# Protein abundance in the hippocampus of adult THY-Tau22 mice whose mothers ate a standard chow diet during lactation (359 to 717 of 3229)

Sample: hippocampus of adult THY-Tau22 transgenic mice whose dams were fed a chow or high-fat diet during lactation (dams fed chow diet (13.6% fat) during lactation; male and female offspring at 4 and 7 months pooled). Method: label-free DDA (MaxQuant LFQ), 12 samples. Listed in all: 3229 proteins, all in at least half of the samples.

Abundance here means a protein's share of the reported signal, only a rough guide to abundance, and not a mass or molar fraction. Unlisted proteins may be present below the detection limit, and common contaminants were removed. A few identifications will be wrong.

ATP synthase F(0) complex subunit k, mitochondrial (Atp5mk) [Q78IK2]: 0.052%; Protein NipSnap homolog 1 (Nipsnap1) [O55125]: 0.052%; ATP-dependent 6-phosphofructokinase, platelet type (Pfkp) [Q9WUA3]: 0.052%; Coactosin-like protein (Cotl1) [Q9CQI6]: 0.052%; Septin-8 (Septin8) [Q8CHH9]: 0.051%; Beta-centractin (Actr1b) [Q8R5C5]: 0.051%; Guanine nucleotide-binding protein G(q) subunit alpha (Gnaq) [P21279]: 0.051%; Stress-induced-phosphoprotein 1 (Stip1) [Q60864]: 0.051%; Ubiquitin-ribosomal protein eS31 fusion protein (Rps27a) [P62983]: 0.051%; Ankyrin-2 (Ank2) [Q8C8R3]: 0.051%; Prohibitin-2 (Phb2) [O35129]: 0.05%; Hippocalcin-like protein 4 (Hpcal4) [Q8BGZ1]: 0.05%; Cullin-associated NEDD8-dissociated protein 1 (Cand1) [Q6ZQ38]: 0.05%; Mitochondrial 2-oxoglutarate/malate carrier protein (Slc25a11) [Q9CR62]: 0.05%; Septin-6 (Septin6) [Q9R1T4]: 0.05%; Programmed cell death 6-interacting protein (Pdcd6ip) [Q9WU78]: 0.05%.
Neurocalcin-delta (Ncald) [Q91X97]: 0.05%; Cytochrome b-c1 complex subunit 9 (Uqcr10) [Q8R1I1]: 0.05%; NADH dehydrogenase [ubiquinone] flavoprotein 2, mitochondrial (Ndufv2) [Q9D6J6]: 0.05%; Histone H2A type 2-C (H2ac20/Hist2h2aa1) [Q64523]: 0.049%; Secretory carrier-associated membrane protein 1 (Scamp1) [Q8K021]: 0.049%; Mitochondrial carrier homolog 2 (Mtch2) [Q791V5]: 0.049%; Sideroflexin-3 (Sfxn3) [Q91V61]: 0.049%; Band 4.1-like protein 1 (Epb41l1) [Q9Z2H5]: 0.049%; AP-2 complex subunit sigma (Ap2s1) [P62743]: 0.049%; Cell adhesion molecule 1 (Cadm1) [Q8R5M8]: 0.049%; Reticulon-1 (Rtn1) [Q8K0T0]: 0.049%; Stress-70 protein, mitochondrial (Hspa9) [P38647]: 0.049%; Endoplasmic reticulum chaperone BiP (Hspa5) [P20029]: 0.049%; Tropomodulin-2 (Tmod2) [Q9JKK7]: 0.049%; Neurocan core protein (Ncan) [P55066]: 0.048%; Aldo-keto reductase family 1 member A1 (Akr1a1) [Q9JII6]: 0.048%.
Heterogeneous nuclear ribonucleoprotein D0 (Hnrnpd) [Q60668]: 0.048%; Myosin light polypeptide 6 (Myl6) [Q60605]: 0.048%; Microtubule-associated protein 1 light chain 3 alpha (Map1lc3a) [Q91VR7]: 0.048%; Carbonyl reductase [NADPH] 1 (Cbr1) [P48758]: 0.048%; Actin-related protein 2/3 complex subunit 5 (Arpc5) [Q9CPW4]: 0.048%; Rab GDP dissociation inhibitor beta (Gdi2) [Q61598]: 0.047%; Small ribosomal subunit protein uS2 (Rpsa) [P14206]: 0.047%; Myc box-dependent-interacting protein 1 (Bin1) [O08539]: 0.047%; Glia maturation factor beta (Gmfb) [Q9CQI3]: 0.047%; Solute carrier family 12 member 5 (Slc12a5) [Q91V14]: 0.047%; Reticulon-3 (Rtn3) [Q9ES97]: 0.047%; Rap1 GTPase-GDP dissociation stimulator 1 (Rap1gds1) [E9Q912]: 0.047%; Glutamine synthetase (V9GZG5): 0.046%; PH and SEC7 domain-containing protein 3 (Psd3) [Q2PFD7]: 0.046%; Cathepsin D (Ctsd) [P18242]: 0.046%; Heterogeneous nuclear ribonucleoprotein U (Hnrnpu) [Q8VEK3]: 0.046%.
Epidermal growth factor receptor kinase substrate 8-like protein 2 (Eps8l2) [Q99K30]: 0.046%; Stathmin (Stmn1) [P54227]: 0.046%; Guanine deaminase (Gda) [Q9R111]: 0.046%; Cytoplasmic dynein 1 heavy chain 1 (Dync1h1) [Q9JHU4]: 0.046%; Transcriptional activator protein Pur-alpha (Pura) [P42669]: 0.045%; Solute carrier family 2, facilitated glucose transporter member 3 (Slc2a3) [P32037]: 0.045%; Glutamate decarboxylase 2 (Gad2) [P48320]: 0.045%; Poly(rC)-binding protein 2 (Pcbp2) [Q61990]: 0.045%; NADH dehydrogenase [ubiquinone] 1 alpha subcomplex subunit 10, mitochondrial (Ndufa10) [Q99LC3]: 0.044%; Phospholipid-transporting ATPase IA (Atp8a1) [P70704]: 0.044%; Lactoylglutathione lyase (Glo1) [Q9CPU0]: 0.044%; D-3-phosphoglycerate dehydrogenase (Phgdh) [Q61753]: 0.044%; Disks large homolog 4 (Dlg4) [Q62108]: 0.044%; Chronophin (Pdxp) [P60487]: 0.044%; 26S proteasome regulatory subunit 4 (Psmc1) [P62192]: 0.044%; Secretory carrier-associated membrane protein 5 (Scamp5) [Q9JKD3]: 0.044%.
NADH dehydrogenase [ubiquinone] 1 beta subcomplex subunit 10 (Ndufb10) [Q9DCS9]: 0.044%; Septin-11 (Septin11) [Q8C1B7]: 0.044%; Elongation factor 1-gamma (Eef1g) [Q9D8N0]: 0.043%; RIKEN cDNA D430041D05 gene (D430041D05Rik) [A0A2R8VKG2]: 0.043%; Rabphilin-3A (Rph3a) [P47708]: 0.043%; Calretinin (Calb2) [Q08331]: 0.043%; Anion exchange protein (Slc4a4) [E9Q8N8]: 0.043%; Vimentin (Vim) [P20152]: 0.043%; Beta-adducin (Add2) [Q9QYB8]: 0.043%; Small ribosomal subunit protein eS8 (Rps8) [P62242]: 0.042%; Dihydropyrimidinase-related protein 5 (Dpysl5) [Q9EQF6]: 0.042%; Ubiquitin carboxyl-terminal hydrolase 5 (Usp5) [P56399]: 0.042%; Gap junction alpha-1 protein (Gja1) [P23242]: 0.042%; Paralemmin-1 (Palm) [Q9Z0P4]: 0.042%; NADH dehydrogenase [ubiquinone] 1 alpha subcomplex subunit 3 (Ndufa3) [Q9CQ91]: 0.042%; Isoaspartyl peptidase/L-asparaginase (Asrgl1) [Q8C0M9]: 0.042%.
NADH dehydrogenase [ubiquinone] 1 alpha subcomplex subunit 2 (Ndufa2) [Q9CQ75]: 0.042%; Sodium- and chloride-dependent GABA transporter 3 (Slc6a11) [P31650]: 0.042%; Dihydropyrimidinase-related protein 4 (Dpysl4) [O35098]: 0.042%; Myosin-10 (Myh10) [Q5SV64]: 0.042%; Histone-lysine N-methyltransferase PRDM16 (Prdm16) [A2A935]: 0.042%; Large ribosomal subunit protein P1 (Rplp1) [P47955]: 0.041%; Translationally-controlled tumor protein (Tpt1) [P63028]: 0.041%; NAD(P)H-hydrate epimerase (Naxe) [Q8K4Z3]: 0.041%; Inorganic pyrophosphatase (Ppa1) [Q9D819]: 0.041%; Basigin (Bsg) [P18572]: 0.041%; Copper transport protein ATOX1 (Atox1) [O08997]: 0.041%; Hsc70-interacting protein (St13) [Q99L47]: 0.041%; Aldehyde dehydrogenase, mitochondrial (Aldh2) [P47738]: 0.041%; Myelin-associated glycoprotein (Mag) [P20917]: 0.041%; Hyaluronan and proteoglycan link protein 1 (Hapln1) [Q9QUP5]: 0.041%; 1-phosphatidylinositol 4,5-bisphosphate phosphodiesterase beta-1 (Plcb1) [Q9Z1B3]: 0.041%.
Actin-related protein 2/3 complex subunit 5-like protein (Arpc5l) [Q9D898]: 0.04%; Synaptoporin (Synpr) [Q8BGN8]: 0.04%; Nucleoside diphosphate kinase A (Nme1) [P15532]: 0.04%; Inositol monophosphatase 1 (Impa1) [O55023]: 0.04%; Oxidation resistance protein 1 (Oxr1) [Q4KMM3]: 0.04%; NADH dehydrogenase [ubiquinone] 1 alpha subcomplex subunit 13 (Ndufa13) [Q9ERS2]: 0.04%; Ras-related protein Rab-7a (Rab7a) [P51150]: 0.04%; Clathrin light chain A (Clta) [O08585]: 0.04%; Ras-related protein Rab-11B (Rab11b) [P46638]: 0.039%; Glutamate receptor 2 (Gria2) [P23819]: 0.039%; Puromycin-sensitive aminopeptidase (Npepps) [Q11011]: 0.039%; CYFIP-related Rac1 interactor A (Cyria) [Q8BHZ0]: 0.039%; Nuclear pore glycoprotein p62 (Nup62) [Q63850]: 0.039%; Voltage-gated potassium channel subunit beta-2 (Kcnab2) [P62482]: 0.039%; T-complex protein 1 subunit gamma (Cct3) [P80318]: 0.039%; Microtubule-associated protein RP/EB family member 2 (Mapre2) [Q8R001]: 0.039%.
NADH dehydrogenase [ubiquinone] iron-sulfur protein 8, mitochondrial (Ndufs8) [Q8K3J1]: 0.039%; Band 4.1-like protein 3 (Epb41l3) [Q9WV92]: 0.039%; Nck-associated protein 1 (Nckap1) [P28660]: 0.039%; Histone H3.2 (H3c2/H3-3a/H3c1/…) [P84228]: 0.039%; Serotransferrin (Tf) [Q921I1]: 0.039%; Cathepsin B (Ctsb) [P10605]: 0.039%; Dynamin-1-like protein (Dnm1l) [Q8K1M6]: 0.039%; Histone H1.2 (H1-2) [P15864]: 0.039%; Protein NipSnap homolog 2 (Nipsnap2) [O55126]: 0.039%; Glutamate receptor (Gria1) [Q7TNB5]: 0.039%; Immunoglobulin superfamily member 8 (Igsf8) [Q8R366]: 0.038%; Glutaredoxin-1 (Glrx) [Q9QUH0]: 0.038%; Transgelin-3 (Tagln3) [Q9R1Q8]: 0.038%; Protein disulfide-isomerase A3 (Pdia3) [P27773]: 0.038%; Serine/arginine-rich splicing factor 3 (Srsf3) [P84104]: 0.038%; D-beta-hydroxybutyrate dehydrogenase, mitochondrial (Bdh1) [Q80XN0]: 0.038%.
Protein NDRG3 (Ndrg3) [Q9QYF9]: 0.038%; V-type proton ATPase subunit F (Atp6v1f) [Q9D1K2]: 0.038%; Plasma membrane calcium-transporting ATPase 2 (Atp2b2) [Q9R0K7]: 0.038%; Cytochrome c oxidase subunit 5B, mitochondrial (Cox5b) [P19536]: 0.038%; Proline-rich transmembrane protein 2 (Prrt2) [E9PUL5]: 0.038%; NADH dehydrogenase [ubiquinone] 1 beta subcomplex subunit 9 (Ndufb9) [Q9CQJ8]: 0.038%; Adenylyl cyclase-associated protein 2 (Cap2) [Q9CYT6]: 0.037%; Protein tweety homolog 1 (Ttyh1) [Q9D3A9]: 0.037%; Platelet-activating factor acetylhydrolase IB subunit beta (Pafah1b1) [P63005]: 0.037%; Succinate dehydrogenase [ubiquinone] iron-sulfur subunit, mitochondrial (Sdhb) [Q9CQA3]: 0.037%; T-complex protein 1 subunit theta (Cct8) [P42932]: 0.037%; Syntaxin-1A (Stx1a) [O35526]: 0.037%; Trifunctional enzyme subunit alpha, mitochondrial (Hadha) [Q8BMS1]: 0.037%; Cystatin-C (Cst3) [P21460]: 0.037%; Vacuolar protein sorting-associated protein 35 (Vps35) [Q9EQH3]: 0.037%; Phospholipid phosphatase-related protein type 4 (Plppr4) [Q7TME0]: 0.037%.
Versican core protein (Vcan) [Q62059]: 0.036%; NADH dehydrogenase [ubiquinone] 1 beta subcomplex subunit 8, mitochondrial (Ndufb8) [Q9D6J5]: 0.036%; Vacuolar protein sorting-associated protein 29 (Vps29) [Q9QZ88]: 0.036%; NADH dehydrogenase [ubiquinone] 1 alpha subcomplex subunit 5 (Ndufa5) [Q9CPP6]: 0.036%; Cysteine-rich protein 2 (Crip2) [Q9DCT8]: 0.036%; T-complex protein 1 subunit epsilon (Cct5) [P80316]: 0.036%; Phosphatidylinositol transfer protein alpha isoform (Pitpna) [P53810]: 0.036%; Importin subunit beta-1 (Kpnb1) [P70168]: 0.036%; Actin, alpha cardiac muscle 1 (Actc1/Acta1) [P68033]: 0.036%; Mitochondrial import inner membrane translocase subunit Tim10 (Timm10) [P62073]: 0.036%; Mitochondrial adenyl nucleotide antiporter SLC25A23 (Slc25a23) [Q6GQS1]: 0.036%; 2-oxoglutarate dehydrogenase-like, mitochondrial (Ogdhl) [B2RXT3]: 0.036%; Nudt3 [A0A3B2W864]: 0.036%; F-box only protein 2 (Fbxo2) [Q80UW2]: 0.036%; Heterogeneous nuclear ribonucleoprotein A1 (Hnrnpa1) [P49312]: 0.035%; Disks large homolog 2 (Dlg2) [Q91XM9]: 0.035%.
AP2-associated protein kinase 1 (Aak1) [Q3UHJ0]: 0.035%; Small ribosomal subunit protein RACK1 (Rack1) [P68040]: 0.035%; NADH dehydrogenase [ubiquinone] 1 beta subcomplex subunit 2, mitochondrial (Ndufb2) [Q9CPU2]: 0.035%; Reticulon-4 (Rtn4) [Q99P72]: 0.035%; Glucose 1,6-bisphosphate synthase (Pgm2l1) [Q8CAA7]: 0.035%; T-complex protein 1 subunit delta (Cct4) [P80315]: 0.035%; Tetraspanin-2 (Tspan2) [Q922J6]: 0.035%; Small ribosomal subunit protein eS25 (Rps25) [P62852]: 0.035%; cAMP-dependent protein kinase type II-alpha regulatory subunit (Prkar2a) [P12367]: 0.035%; Tropomyosin 1, alpha (Tpm1) [G5E8R0]: 0.035%; Abl interactor 1 (Abi1) [Q8CBW3]: 0.035%; Astrocytic phosphoprotein PEA-15 (Pea15) [Q62048]: 0.035%; Large ribosomal subunit protein eL6 (Rpl6) [P47911]: 0.035%; ProSAAS (Pcsk1n) [Q9QXV0]: 0.034%; Fibrinogen gamma chain (Fgg) [Q8VCM7]: 0.034%; Matrin-3 (Matr3) [Q8K310]: 0.034%.
Cytochrome b5 type B (Cyb5b) [Q9CQX2]: 0.034%; Large ribosomal subunit protein P2 (Rplp2) [P99027]: 0.034%; Vesicle-associated membrane protein-associated protein B (Vapb) [Q9QY76]: 0.034%; Aquaporin-4 (Aqp4) [P55088]: 0.034%; Complexin-1 (Cplx1) [P63040]: 0.034%; Guanine nucleotide-binding protein G(i) subunit alpha-2 (Gnai2) [P08752]: 0.034%; NADH dehydrogenase [ubiquinone] 1 beta subcomplex subunit 6 (Ndufb6) [Q3UIU2]: 0.034%; Small ribosomal subunit protein uS13 (Rps18) [P62270]: 0.034%; Neuronal cell adhesion molecule (Nrcam) [Q810U4]: 0.034%; Proteasome subunit alpha type-1 (Psma1) [Q9R1P4]: 0.034%; Core histone macro-H2A.1 (Macroh2a1) [Q9QZQ8]: 0.033%; Coronin-1C (Coro1c) [Q9WUM4]: 0.033%; Sodium/calcium exchanger 2 (Slc8a2) [Q8K596]: 0.033%; Auxilin (Dnajc6) [Q80TZ3]: 0.033%; Endoplasmin (Hsp90b1) [P08113]: 0.033%; NADH dehydrogenase [ubiquinone] 1 beta subcomplex subunit 1 (Ndufb1) [P0DN34]: 0.033%.
Aldo-keto reductase family 1 member B1 (Akr1b1) [P45376]: 0.033%; Calnexin (Canx) [P35564]: 0.033%; Methylmalonate-semialdehyde/malonate-semialdehyde dehydrogenase [acylating], mitochondrial (Aldh6a1) [Q9EQ20]: 0.033%; Heterogeneous nuclear ribonucleoprotein H (Hnrnph1) [O35737]: 0.033%; Elongation factor 1-beta (Eef1b) [O70251]: 0.033%; Small ribosomal subunit protein eS1 (Rps3a) [P97351]: 0.032%; Thioredoxin-like protein 1 (Txnl1) [Q8CDN6]: 0.032%; Long-chain specific acyl-CoA dehydrogenase, mitochondrial (Acadl) [P51174]: 0.032%; Protein bassoon (Bsn) [O88737]: 0.032%; Eukaryotic translation initiation factor 4H (Eif4h) [Q9WUK2]: 0.032%; Phospholipid phosphatase 3 (Plpp3) [Q99JY8]: 0.032%; S-formylglutathione hydrolase (Esd) [Q9R0P3]: 0.032%; Proteasome subunit beta type-5 (Psmb5) [O55234]: 0.032%; Ubiquitin-like protein NEDD8 (Nedd8) [P29595]: 0.032%; T-complex protein 1 subunit beta (Cct2) [P80314]: 0.032%; Guanine nucleotide-binding protein G(I)/G(S)/G(O) subunit gamma-3 (Gng3) [P63216]: 0.032%.
T-complex protein 1 subunit zeta (Cct6a) [P80317]: 0.032%; NADH dehydrogenase [ubiquinone] 1 alpha subcomplex subunit 12 (Ndufa12) [Q7TMF3]: 0.032%; T-complex protein 1 subunit alpha (Tcp1) [P11983]: 0.032%; Latexin (Lxn) [P70202]: 0.032%; Leucine-rich glioma-inactivated protein 1 (Lgi1) [Q9JIA1]: 0.032%; Sepiapterin reductase (Spr) [Q64105]: 0.032%; Proteasome subunit alpha type-5 (Psma5) [Q9Z2U1]: 0.032%; Obg-like ATPase 1 (Ola1) [Q9CZ30]: 0.032%; Glycerol-3-phosphate dehydrogenase 1-like protein (Gpd1l) [Q3ULJ0]: 0.032%; Alcohol dehydrogenase class-3 (Adh5) [P28474]: 0.031%; Protein kinase C epsilon type (Prkce) [P16054]: 0.031%; Calcium-transporting ATPase (Atp2b3) [A2ALL9]: 0.031%; Small ribosomal subunit protein uS3 (Rps3) [P62908]: 0.031%; Heterogeneous nuclear ribonucleoprotein H2 (Hnrnph2) [P70333]: 0.031%; Alpha-centractin (Actr1a) [P61164]: 0.031%; Ras-related protein Rab-5C (Rab5c) [P35278]: 0.031%.
Proteasome subunit alpha type-6 (Psma6) [Q9QUM9]: 0.031%; Dynactin subunit 2 (Dctn2) [Q99KJ8]: 0.031%; Adaptin ear-binding coat-associated protein 1 (Necap1) [Q9CR95]: 0.031%; Myelin-associated oligodendrocyte basic protein (Mobp) [Q9D2P8]: 0.031%; Endophilin-B2 (Sh3glb2) [Q8R3V5]: 0.031%; Alpha-ketoglutarate dehydrogenase component 4 (Kgd4) [Q9CQX8]: 0.031%; Neurotrimin (Ntm) [Q99PJ0]: 0.03%; Dynein light chain roadblock-type 1 (Dynlrb1) [P62627]: 0.03%; NADH dehydrogenase [ubiquinone] iron-sulfur protein 6, mitochondrial (Ndufs6) [P52503]: 0.03%; Nucleosome assembly protein 1-like 1 (Nap1l1) [P28656]: 0.03%; Hypoxanthine-guanine phosphoribosyltransferase (Hprt1) [P00493]: 0.03%; NADH dehydrogenase [ubiquinone] 1 beta subcomplex subunit 7 (Ndufb7) [Q9CR61]: 0.03%; Voltage-dependent calcium channel gamma-8 subunit (Cacng8) [Q8VHW2]: 0.03%; Spliceosome RNA helicase Ddx39b (Ddx39b) [Q9Z1N5]: 0.03%; Heat shock protein 105 kDa (Hsph1) [Q61699]: 0.03%; Calcium/calmodulin-dependent protein kinase type II subunit gamma (Camk2g) [Q923T9]: 0.03%.
Secernin-1 (Scrn1) [Q9CZC8]: 0.03%; Alpha-aminoadipic semialdehyde dehydrogenase (Aldh7a1) [Q9DBF1]: 0.03%; Guanine nucleotide-binding protein-like 1 (Gnl1) [P36916]: 0.03%; Limbic system-associated membrane protein (Lsamp) [Q8BLK3]: 0.03%; Myristoylated alanine-rich C-kinase substrate (Marcks) [P26645]: 0.03%; Large ribosomal subunit protein eL30 (Rpl30) [P62889]: 0.03%; Apolipoprotein E (Apoe) [P08226]: 0.03%; Heat shock 70 kDa protein 12B (Hspa12b) [Q9CZJ2]: 0.03%; Ribose-phosphate pyrophosphokinase 1 (Prps1) [Q9D7G0]: 0.03%; Isovaleryl-CoA dehydrogenase, mitochondrial (Ivd) [Q9JHI5]: 0.029%; Phosphatidylinositol 4-phosphate 5-kinase type-1 gamma (Pip5k1c) [O70161]: 0.029%; Large ribosomal subunit protein uL23 (Rpl23a) [P62751]: 0.029%; Probable ATP-dependent RNA helicase DDX5 (Ddx5) [Q61656]: 0.029%; LIM zinc-binding domain-containing Nebulette (Nebl) [Q9DC07]: 0.029%; WD repeat-containing protein 7 (Wdr7) [Q920I9]: 0.029%; Asparagine--tRNA ligase, cytoplasmic (Nars1) [Q8BP47]: 0.029%.
Dematin (Dmtn) [Q9WV69]: 0.029%; Non-specific serine/threonine protein kinase (Pak1) [G5E884]: 0.029%; Galectin-related protein (Lgalsl) [Q8VED9]: 0.029%; Sideroflexin-5 (Sfxn5) [Q925N0]: 0.029%; RRM domain-containing protein (Hnrnpl) [Q3UMT7]: 0.029%; TOM1-like protein 2 (Tom1l2) [Q5SRX1]: 0.029%; Heterogeneous nuclear ribonucleoprotein A/B (Hnrnpab) [Q99020]: 0.029%; Glutathione S-transferase A4 (Gsta4) [P24472]: 0.029%; Large ribosomal subunit protein eL8 (Rpl7a) [P12970]: 0.029%; BAR/IMD domain-containing adapter protein 2 (Baiap2) [Q8BKX1]: 0.029%; Isocitrate dehydrogenase [NADP], mitochondrial (Idh2) [P54071]: 0.029%; Alpha-soluble NSF attachment protein (Napa) [Q9DB05]: 0.029%; Actinin alpha 4 (Actn4) [A0A1L1SV25]: 0.029%; Methylglutaconyl-CoA hydratase, mitochondrial (Auh) [Q9JLZ3]: 0.029%; Polyadenylate-binding protein 1 (Pabpc1) [P29341]: 0.028%; Electron transfer flavoprotein subunit alpha, mitochondrial (Etfa) [Q99LC5]: 0.028%.
C-terminal-binding protein 1 (Ctbp1) [O88712]: 0.028%; Membrane-associated progesterone receptor component 1 (Pgrmc1) [O55022]: 0.028%; Electron transfer flavoprotein subunit beta (Etfb) [Q9DCW4]: 0.028%; Abl interactor 2 (Abi2) [P62484]: 0.028%; Protein MAL2 (Mal2) [Q8BI08]: 0.028%; Ubiquilin-1 (Ubqln1) [Q8R317]: 0.028%; Adenylate kinase 4, mitochondrial (Ak4) [Q9WUR9]: 0.028%; Serine/threonine-protein kinase DCLK1 (Dclk1) [Q9JLM8]: 0.028%; Mitochondrial proton/calcium exchanger protein (Letm1) [Q9Z2I0]: 0.028%; Large ribosomal subunit protein uL15 (Rpl27a) [P14115]: 0.028%; Large ribosomal subunit protein uL30 (Rpl7) [P14148]: 0.028%; DmX-like protein 2 (Dmxl2) [Q8BPN8]: 0.028%; ATP-citrate synthase (Acly) [Q91V92]: 0.028%; Large ribosomal subunit protein uL3 (Rpl3) [P27659]: 0.028%; UV excision repair protein RAD23 homolog B (Rad23b) [P54728]: 0.028%; Large ribosomal subunit protein eL24 (Rpl24) [Q8BP67]: 0.027%.
Catenin beta-1 (Ctnnb1) [Q02248]: 0.027%; Mitochondrial import receptor subunit TOM70 (Tomm70) [Q9CZW5]: 0.027%; Pyruvate carboxylase, mitochondrial (Pc) [Q05920]: 0.027%; UMP-CMP kinase (Cmpk1) [Q9DBP5]: 0.027%; Cystatin-B (Cstb) [Q62426]: 0.027%; Adenosylhomocysteinase (Ahcy) [P50247]: 0.027%; MICOS complex subunit Mic26 (Apoo) [Q9DCZ4]: 0.027%; Serine/threonine-protein phosphatase 2A 55 kDa regulatory subunit B alpha isoform (Ppp2r2a) [Q6P1F6]: 0.027%; Contactin-associated protein 1 (Cntnap1) [O54991]: 0.027%; Acyl carrier protein, mitochondrial (Ndufab1) [Q9CR21]: 0.027%; Small ribosomal subunit protein uS4 (Rps9) [Q6ZWN5]: 0.027%; Small ribosomal subunit protein uS15 (Rps13) [P62301]: 0.027%; Enoyl-CoA hydratase, mitochondrial (Echs1) [Q8BH95]: 0.027%; Nucleophosmin (Npm1) [Q61937]: 0.027%; ADP-ribosylation factor-like protein 8B (Arl8b) [Q9CQW2]: 0.027%; Galectin-1 (Lgals1) [P16045]: 0.027%.
A-type potassium channel modulatory protein DPP6 (Dpp6) [Q80VM5]: 0.027%; Small ribosomal subunit protein uS8 (Rps15a) [P62245]: 0.027%; G protein-regulated inducer of neurite outgrowth 1 (Gprin1) [Q3UNH4]: 0.027%; Phosphatidylinositol 5-phosphate 4-kinase type-2 beta (Pip4k2b) [Q80XI4]: 0.027%; Small ribosomal subunit protein uS10 (Rps20) [P60867]: 0.027%; Actin-binding protein WASF1 (Wasf1) [Q8R5H6]: 0.026%; Calcium uniporter protein, mitochondrial (Mcu) [Q3UMR5]: 0.026%; Epsin-1 (Epn1) [Q80VP1]: 0.026%; trypsin (Gm5409) [Q7M754]: 0.026%; NADH dehydrogenase [ubiquinone] 1 beta subcomplex subunit 3 (Ndufb3) [Q9CQZ6]: 0.026%; Annexin A6 (Anxa6) [P14824]: 0.026%; Ezrin (Ezr) [P26040]: 0.026%; Carboxypeptidase E (Cpe) [Q00493]: 0.026%; Serine/threonine-protein phosphatase 2A activator (Ptpa) [P58389]: 0.026%; Microtubule-associated protein 4 (Map4) [P27546]: 0.026%; PHD finger protein 24 (Phf24) [Q80TL4]: 0.026%.
Complement component 1 Q subcomponent-binding protein, mitochondrial (C1qbp) [Q8R5L1]: 0.026%; Glycerol-3-phosphate dehydrogenase [NAD(+)], cytoplasmic (Gpd1) [P13707]: 0.026%; Small ribosomal subunit protein uS9 (Rps16) [P14131]: 0.026%; Hyaluronan and proteoglycan link protein 4 (Hapln4) [Q80WM4]: 0.026%; Ran-specific GTPase-activating protein (Ranbp1) [P34022]: 0.026%; Phosphoglucomutase-1 (Pgm1) [Q9D0F9]: 0.026%; NADH dehydrogenase [ubiquinone] 1 subunit C2 (Ndufc2) [Q9CQ54]: 0.026%; 3-ketoacyl-CoA thiolase, mitochondrial (Acaa2) [Q8BWT1]: 0.026%; Syntaxin-12 (Stx12) [Q9ER00]: 0.026%; Heat shock 70 kDa protein 4L (Hspa4l) [P48722]: 0.026%; Vesicle-associated membrane protein-associated protein A (Vapa) [Q9WV55]: 0.026%; S-phase kinase-associated protein 1 (Skp1) [Q9WTX5]: 0.026%; cAMP-dependent protein kinase catalytic subunit alpha (Prkaca) [P05132]: 0.026%; BTB/POZ domain-containing protein KCTD12 (Kctd12) [Q6WVG3]: 0.026%; Ras-related protein Ral-A (Rala) [P63321]: 0.026%; 3'(2'),5'-bisphosphate nucleotidase 1 (Bpnt1) [A0A1B0GRV0]: 0.026%.
OX-2 membrane glycoprotein (Cd200) [O54901]: 0.026%; Deoxyguanosine kinase, mitochondrial (Dguok) [Q9QX60]: 0.026%; Phytanoyl-CoA hydroxylase-interacting protein-like (Phyhipl) [Q8BGT8]: 0.026%; Alpha-crystallin B chain (Cryab) [P23927]: 0.026%; cGMP-dependent 3',5'-cyclic phosphodiesterase (Pde2a) [Q922S4]: 0.025%; NADH dehydrogenase [ubiquinone] iron-sulfur protein 7, mitochondrial (Ndufs7) [Q9DC70]: 0.025%; Small ribosomal subunit protein uS5 (Rps2) [P25444]: 0.025%; Mitochondrial import inner membrane translocase subunit Tim9 (Timm9) [Q9WV98]: 0.025%; Heat shock protein beta-1 (Hspb1) [P14602]: 0.025%; Protein kinase C alpha type (Prkca) [P20444]: 0.025%; Phosphoserine aminotransferase (Psat1) [Q99K85]: 0.025%; Large ribosomal subunit protein uL18 (Rpl5) [P47962]: 0.025%; GTPase HRas (Hras) [Q61411]: 0.025%; Coronin-2B (Coro2b) [Q8BH44]: 0.025%; Small ribosomal subunit protein uS7 (Rps5) [P97461]: 0.025%; Pyruvate dehydrogenase protein X component, mitochondrial (Pdhx) [Q8BKZ9]: 0.025%.
Small ribosomal subunit protein eS4 (Rps4x) [P62702]: 0.025%; Annexin A7 (Anxa7) [Q07076]: 0.025%; Acidic leucine-rich nuclear phosphoprotein 32 family member A (Anp32a) [O35381]: 0.025%; Large ribosomal subunit protein uL4 (Rpl4) [Q9D8E6]: 0.025%; Large ribosomal subunit protein uL11 (Rpl12) [P35979]: 0.025%; Ras-related protein Rab-35 (Rab35) [Q6PHN9]: 0.025%; Na(+)/H(+) exchange regulatory cofactor NHE-RF1 (Nherf1) [P70441]: 0.025%.